**transcription factor BTF3, putative (Tb927.11.9700) in Trypanosoma brucei**

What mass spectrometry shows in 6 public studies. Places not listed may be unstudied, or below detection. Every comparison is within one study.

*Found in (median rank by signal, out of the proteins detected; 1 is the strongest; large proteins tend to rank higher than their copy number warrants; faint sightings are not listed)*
* bloodstream form	no. 280 of 3900 (1 study)
* cultured cells	no. 340 of 3700 (4 studies, 97 to 510)

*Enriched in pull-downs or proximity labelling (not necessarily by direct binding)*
* eYFP-MVP1 pull-down vs untagged parental control, Triton X-100 low salt [anti-GFP pull-downs from procyclic-form Trypanosoma brucei brucei cells]: quantified only in eYFP-MVP1 (n=3)